Transmembrane protein (TGGT1_237015) in Toxoplasma gondii

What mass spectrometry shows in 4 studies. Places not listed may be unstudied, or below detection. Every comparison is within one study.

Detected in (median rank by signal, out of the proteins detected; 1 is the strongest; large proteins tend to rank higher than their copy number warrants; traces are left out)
- tachyzoites [no. 1700 of 4800 (2 studies, 1500 to 2000)]
- cultured cells [no. 1500 of 2600 (1 study)]

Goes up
- Toxoplasma gondii GT1 tachyzoites purified from infected human foreskin fibroblast cultures | iron depletion (deferoxamine) vs control | 1.5-fold (n=3)

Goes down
- Toxoplasma gondii tachyzoites (RH dKU80 background) complemented with TgPRO, grown in human fibroblasts and isolated | RNA-binding-deficient TgPRO mutant vs wild-type TgPRO, both at ambient 21% oxygen | 1.4-fold (n=3)